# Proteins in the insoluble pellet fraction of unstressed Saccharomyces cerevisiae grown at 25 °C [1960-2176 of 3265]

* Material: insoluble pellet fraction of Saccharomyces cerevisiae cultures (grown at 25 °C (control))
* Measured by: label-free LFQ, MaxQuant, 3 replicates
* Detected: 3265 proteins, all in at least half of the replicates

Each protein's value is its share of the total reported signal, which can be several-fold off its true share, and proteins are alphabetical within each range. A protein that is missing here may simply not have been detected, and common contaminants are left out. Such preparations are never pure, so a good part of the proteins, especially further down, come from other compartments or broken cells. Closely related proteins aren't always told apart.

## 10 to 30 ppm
Symbol	Description	Known location
ACP1	Acyl carrier protein, mitochondrial	mitochondrion
AIM14	Probable metalloreductase AIM14	membrane
AIM46	Altered inheritance of mitochondria protein 46, mitochondrial	mitochondrion
ALG13	UDP-N-acetylglucosamine transferase subunit ALG13	endoplasmic reticulum
ALG6	Dolichyl pyrophosphate Man9GlcNAc2 alpha-1,3-glucosyltransferase	endoplasmic reticulum
ALT1	Alanine aminotransferase, mitochondrial	mitochondrion
ARE1	Sterol O-acyltransferase 1	endoplasmic reticulum
ARO10	Transaminated amino acid decarboxylase	cytoplasm
ARP7	Actin-related protein 7	nucleus
ASE1	Anaphase spindle elongation protein	cytoplasm and cytoskeleton
ASK1	DASH complex subunit ASK1	nucleus and cytoplasm
AVT1	Vacuolar amino acid transporter 1	vacuole
BAP3	Valine amino-acid permease	membrane
BAT2	Branched-chain-amino-acid aminotransferase, cytosolic	cytoplasm
BNI5	Bud neck protein 5	cytoplasm and bud neck
BRF1	Transcription factor IIIB 70 kDa subunit	nucleus
BRL1	Nucleus export protein BRL1	nucleus
BUD3	Bud site selection protein 3	
BUL1	Ubiquitin ligase-binding protein BUL1	cytoplasm
CAB3	Coenzyme A biosynthesis protein 3	cytoplasm
CAF4	CCR4-associated factor 4	mitochondrion
CAN1	Arginine permease CAN1	cell membrane and endosome membrane
CDC21	Thymidylate synthase	nucleus
CDC25	Cell division control protein 25	membrane
CFD1	Cytosolic Fe-S cluster assembly factor CFD1	cytoplasm
CKB2	Casein kinase II subunit beta'	
CKI1	Choline kinase	cytoplasm
COG6	Conserved oligomeric Golgi complex subunit 6	Golgi
COQ5	2-methoxy-6-polyprenyl-1,4-benzoquinol methylase, mitochondrial	mitochondrion
COQ8	Atypical kinase COQ8, mitochondrial	mitochondrion
COX6	Cytochrome c oxidase subunit 6, mitochondrial	mitochondrion
CPR4	Peptidyl-prolyl cis-trans isomerase CPR4	membrane
CPT1	Cholinephosphotransferase 1	microsome membrane and endoplasmic reticulum
CTF4	DNA polymerase alpha-binding protein	nucleus
CYM1	Presequence protease, mitochondrial	mitochondrion
CYT2	Holocytochrome-c1 synthase	mitochondrion
DCP1	mRNA-decapping enzyme subunit 1	cytoplasm and p-body
DFG5	Mannan endo-1,6-alpha-mannosidase DFG5	cell membrane
DPH1	2-(3-amino-3-carboxypropyl)histidine synthase subunit 1	cytoplasm
DRE2	Fe-S cluster assembly protein DRE2	cytoplasm and mitochondrion
DSK2	Ubiquitin domain-containing protein DSK2	nucleus
DUN1	DNA damage response protein kinase DUN1	nucleus
ECM25	Protein ECM25	cytoplasm
EFM4	Protein-lysine N-methyltransferase EFM4	cytoplasm
ELP6	Elongator complex protein 6	cytoplasm and nucleus
EMI2	Putative glucokinase-2	cytoplasm
ENT1	Epsin-1	cytoplasm and membrane
ENV9	Probable oxidoreductase ENV9	lipid droplet and membrane
ERG12	Mevalonate kinase	cytoplasm and cytosol
ERG29	Ergosterol biosynthesis protein 29	endoplasmic reticulum
ERP3	Protein ERP3	endoplasmic reticulum
ERP5	Protein ERP5	endoplasmic reticulum
FAA2	Long-chain-fatty-acid--CoA ligase 2	cytoplasm and peroxisome
FAL1	ATP-dependent RNA helicase FAL1	nucleus and nucleolus
FAR8	Factor arrest protein 8	cytoplasm and endoplasmic reticulum
FIP1	Pre-mRNA polyadenylation factor FIP1	nucleus
FLC1	Flavin carrier protein 1	endoplasmic reticulum
GCD14	tRNA (adenine(58)-N(1))-methyltransferase catalytic subunit TRM61	nucleus
GCN5	Histone acetyltransferase GCN5	nucleus and cytoplasm
GCY1	Glycerol 2-dehydrogenase (NADP(+))	cytoplasm
GDE1	Glycerophosphocholine phosphodiesterase GDE1	cytoplasm
GNA1	Glucosamine 6-phosphate N-acetyltransferase	
GPB1	Guanine nucleotide-binding protein subunit beta 1	cytoplasm
GPP2	Glycerol-1-phosphate phosphohydrolase 2	cytoplasm and nucleus
GSH2	Glutathione synthetase GSH2	
GTB1	Glucosidase 2 subunit beta	endoplasmic reticulum
GTR1	GTP-binding protein GTR1	vacuole
HEF3	Elongation factor 3B	cytoplasm
HEM12	Uroporphyrinogen decarboxylase	nucleus and cytoplasm
HEM13	Oxygen-dependent coproporphyrinogen-III oxidase	cytoplasm
HOS3	Histone deacetylase HOS3	nucleus
HSL1	Probable serine/threonine-protein kinase HSL1	bud neck
IDP2	Isocitrate dehydrogenase [NADP] cytoplasmic	cytoplasm
IES1	Ino eighty subunit 1	nucleus
ILM1	Protein ILM1	endoplasmic reticulum
INO80	Chromatin-remodeling ATPase INO80	nucleus
IOC3	ISWI one complex protein 3	nucleus
IOC4	ISWI one complex protein 4	nucleus
IRA2	Inhibitory regulator protein IRA2	cytoplasm
ISW2	ISWI chromatin-remodeling complex ATPase ISW2	nucleus
IVY1	Protein IVY1	vacuole
IXR1	Intrastrand cross-link recognition protein	nucleus
KAP120	Importin beta-like protein KAP120	cytoplasm and nucleus
KEL2	Kelch repeat-containing protein 2	
KEX2	Kexin	Golgi
KHA1	K(+)/H(+) antiporter 1	membrane
KOG1	Target of rapamycin complex 1 subunit KOG1	cell membrane and vacuole
KTI12	Protein KTI12	cytoplasm and nucleus
LOA1	Lysophosphatidic acid:oleoyl-CoA acyltransferase 1	lipid droplet and endoplasmic reticulum
LSM3	LSM complex subunit LSM3	nucleus and nucleolus
LSM5	LSM complex subunit LSM5	nucleus and nucleolus
LYS14	Lysine biosynthesis regulatory protein LYS14	nucleus
MAM33	Mitochondrial acidic protein MAM33	mitochondrion
MAS2	Mitochondrial-processing peptidase subunit alpha	mitochondrion
MET10	Sulfite reductase [NADPH] flavoprotein component	
MET4	Transcriptional activator of sulfur metabolism MET4	nucleus
MGR1	Mitochondrial inner membrane i-AAA protease supercomplex subunit MGR1	mitochondrion
MLH1	DNA mismatch repair protein MLH1	nucleus
MPM1	Mitochondrial peculiar membrane protein 1	mitochondrion
MRM1	rRNA methyltransferase 1, mitochondrial	mitochondrion
MRPL17	Large ribosomal subunit protein mL46	mitochondrion
MRPL35	Large ribosomal subunit protein mL38	mitochondrion
MRPL40	Large ribosomal subunit protein uL24m	mitochondrion
MRPL9	Large ribosomal subunit protein uL3m	mitochondrion
MRPS35	Small ribosomal subunit protein mS45	mitochondrion
MSH1	DNA mismatch repair protein MSH1, mitochondrial	mitochondrion
MSS4	Phosphatidylinositol 4-phosphate 5-kinase MSS4	cell membrane
NAT3	N-terminal acetyltransferase B complex catalytic subunit NAT3	cytoplasm
NCS6	Cytoplasmic tRNA 2-thiolation protein 1	cytoplasm and mitochondrion
NDC1	Nucleoporin NDC1	nucleus and nuclear pore complex
NFU1	NifU-like protein, mitochondrial	mitochondrion
NGL2	RNA exonuclease NGL2	cytoplasm and nucleus
NUP100	Nucleoporin NUP100/NSP100	nucleus and nuclear pore complex
ODC1	Mitochondrial 2-oxodicarboxylate carrier 1	mitochondrion
OM14	Mitochondrial outer membrane protein OM14	mitochondrion
OMS1	Methyltransferase OMS1, mitochondrial	mitochondrion
OPI1	Transcriptional repressor OPI1	endoplasmic reticulum and nucleus
ORC1	Origin recognition complex subunit 1	nucleus
ORM2	Protein ORM2	endoplasmic reticulum
OST6	Dolichyl-diphosphooligosaccharide--protein glycosyltransferase subunit OST6	endoplasmic reticulum
PAM1	Protein PAM1	
PAN5	2-dehydropantoate 2-reductase	
PCF11	Protein PCF11	nucleus
PEP8	Carboxypeptidase Y-deficient protein 8	
PEX3	Peroxisomal biogenesis factor 3	peroxisome
PEX6	Peroxisomal ATPase PEX6	cytoplasm and cytosol
PHO13	4-nitrophenylphosphatase	
PHO3	Constitutive acid phosphatase	
PHO84	Inorganic phosphate transporter PHO84	cell membrane and vacuole
PIN2	[PSI+] induction protein 2	membrane
POL12	DNA polymerase alpha subunit B	nucleus
POL3	DNA polymerase delta catalytic subunit	nucleus
PRP18	Pre-mRNA-splicing factor 18	nucleus
PRP19	Pre-mRNA-processing factor 19	nucleus
PRP39	Pre-mRNA-processing factor 39	nucleus
PRR1	Serine/threonine-protein kinase PRR1	cytoplasm
PSP1	Protein PSP1	cytoplasm and mitochondrion
PTC3	Protein phosphatase 2C homolog 3	cytoplasm and nucleus
RAX1	Bud site selection protein RAX1	cell membrane and bud neck
RAX2	Bud site selection protein RAX2	cell membrane and bud neck
RER2	Dehydrodolichyl diphosphate synthase complex subunit RER2	endoplasmic reticulum
RGR1	Mediator of RNA polymerase II transcription subunit 14	nucleus
RKM1	Ribosomal lysine N-methyltransferase 1	cytoplasm and nucleus
RMD8	Sporulation protein RMD8	membrane
RPB3	DNA-directed RNA polymerase II subunit RPB3	nucleus
RPB4	DNA-directed RNA polymerase II subunit RPB4	nucleus and cytoplasm
RPC37	DNA-directed RNA polymerase III subunit RPC5	nucleus
RPO26	DNA-directed RNA polymerases I, II, and III subunit RPABC2	cytoplasm and nucleus
RPO41	DNA-directed RNA polymerase, mitochondrial	mitochondrion
RRP14	Ribosomal RNA-processing protein 14	nucleus and nucleolus
RRP15	Ribosomal RNA-processing protein 15	nucleus and nucleolus
RSA3	Ribosome assembly protein 3	nucleus and nucleolus
RTC1	Restriction of telomere capping protein 1	vacuole
RTT103	Regulator of Ty1 transposition protein 103	nucleus
RTT106	Histone chaperone RTT106	nucleus and chromosome
SAM50	Sorting assembly machinery 50 kDa subunit	mitochondrion
SBH2	Protein transport protein SBH2	endoplasmic reticulum
SCO2	Protein SCO2, mitochondrial	mitochondrion
SCY1	Protein kinase-like protein SCY1	
SEA4	SEH-associated protein 4	cytoplasm and vacuole
SFA1	S-(hydroxymethyl)glutathione dehydrogenase	cytoplasm and mitochondrion
SGT1	Protein SGT1	
SHB17	Sedoheptulose 1,7-bisphosphatase	cytoplasm and nucleus
SHE4	SWI5-dependent HO expression protein 4	cytoplasm
SIP5	Protein SIP5	cytoplasm
SIT4	Serine/threonine-protein phosphatase PP1-1	cytoplasm
SLT2	Mitogen-activated protein kinase SLT2/MPK1	
SPE1	Ornithine decarboxylase	cytoplasm
SUA5	Threonylcarbamoyl-AMP synthase	cytoplasm and nucleus
SWI6	Regulatory protein SWI6	nucleus and cytoplasm
SYT1	Arf guanine nucleotide exchange factor SYT1	cytoplasm
TAF14	Transcription initiation factor TFIID subunit 14	nucleus
TAF2	Transcription initiation factor TFIID subunit 2	nucleus
TAF4	Transcription initiation factor TFIID subunit 4	nucleus
TFA1	Transcription initiation factor IIE subunit alpha	nucleus
TFC1	Transcription factor tau 95 kDa subunit	nucleus
TFC4	Transcription factor tau 131 kDa subunit	nucleus
THI7	Thiamine transporter	membrane
TIM11	ATP synthase subunit e, mitochondrial	mitochondrion
TPK3	cAMP-dependent protein kinase type 3	
TPM1	Tropomyosin-1	cytoplasm and cytoskeleton
TRL1	tRNA ligase	
TRM7	tRNA (cytidine(32)/guanosine(34)-2'-O)-methyltransferase	cytoplasm
TRP4	Anthranilate phosphoribosyltransferase	
TYW3	tRNA wybutosine-synthesizing protein 3	
UBC13	Ubiquitin-conjugating enzyme E2 13	
UBP14	Ubiquitin carboxyl-terminal hydrolase 14	cytoplasm and nucleus
UTP30	Ribosome biogenesis protein UTP30	nucleus and nucleolus
UTR1	NAD(+) kinase	
VHC1	Vacuolar cation-chloride cotransporter 1	vacuole
VPH2	Vacuolar ATPase assembly integral membrane protein VPH2	endoplasmic reticulum
VPS4	Vacuolar protein sorting-associated protein 4	endosome membrane
VPS54	Vacuolar protein sorting-associated protein 54	Golgi and endosome membrane
VSB1	Vacuolar basic amino acid transporter VSB1	vacuole
YAK1	Dual specificity protein kinase YAK1	cytoplasm and nucleus
YAR1	Ankyrin repeat-containing protein YAR1	
YBP1	YAP1-binding protein 1	cytoplasm
YCS4	Condensin complex subunit 1	nucleus and chromosome
YDR391C	Uncharacterized protein YDR391C	cytoplasm and nucleus
YET3	Endoplasmic reticulum transmembrane protein 3	endoplasmic reticulum
YHR097C	Uncharacterized protein YHR097C	cytoplasm and nucleus
YHR122W	MIP18 family protein YHR122W	
YIP1	Protein transport protein YIP1	endoplasmic reticulum and Golgi
YJU2	Splicing factor YJU2	nucleus
YLR179C	Uncharacterized protein YLR179C	
YLR407W	Uncharacterized protein YLR407W	cytoplasm and cell cortex
YMR027W	Damage-control phosphatase YMR027W	
YMR130W	Uncharacterized protein YMR130W	
YMR178W	Uncharacterized protein YMR178W	
YNL035C	Uncharacterized WD repeat-containing protein YNL035C	
YOR131C	Uncharacterized hydrolase YOR131C	cytoplasm and nucleus
YPK9	Vacuolar cation-transporting ATPase YPK9	vacuole
YPS1	Aspartic proteinase 3	cell membrane
YSH1	Endoribonuclease YSH1	nucleus
YUH1	Ubiquitin carboxyl-terminal hydrolase YUH1	
ZNG1	Zinc-regulated GTPase metalloprotein activator 1	
ZRG17	Protein ZRG17	endoplasmic reticulum